## Vitis vinifera Nicalin (VIT_06s0080g00880)

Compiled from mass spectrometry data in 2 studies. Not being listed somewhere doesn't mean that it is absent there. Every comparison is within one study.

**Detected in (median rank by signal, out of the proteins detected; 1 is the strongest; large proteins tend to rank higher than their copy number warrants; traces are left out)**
- leaf petiole (Vitis vinifera with Grapevine red blotch virus): #1300 of 4000 (1 study)
- leaf petiole: #1300 of 3900 (1 study)
- berry mesocarp: #870 of 1400 (1 study)
- leaf (Vitis vinifera with Grapevine red blotch virus): #1600 of 3000 (1 study)
- leaf: #1600 of 2900 (1 study)

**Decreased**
- veraison vs pre-veraison, in berry mesocarp of Niagara Rosada grapevine: 1.9x (n=3)
- post-veraison vs pre-veraison, in berry mesocarp of Niagara Rosada grapevine: 2.9x (n=3)